**fkbp10 – peptidylprolyl isomerase in Xenopus tropicalis**

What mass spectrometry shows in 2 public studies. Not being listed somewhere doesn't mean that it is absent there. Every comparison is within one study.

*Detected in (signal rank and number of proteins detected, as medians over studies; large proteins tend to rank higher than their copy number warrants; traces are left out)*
- back skin	#350 of 2100 (1 study)
- toe tip with claw	#510 of 2100 (1 study)
- toe tip	#570 of 2300 (1 study)
- embryo	#980 of 1900 (1 study)

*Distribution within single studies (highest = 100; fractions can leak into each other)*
- back skin 100, toe tip with claw 59, toe tip 40

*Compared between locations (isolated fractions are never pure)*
- clawless outer toe tips vs back skin, in Xenopus tropicalis: 2.3x lower (n=3)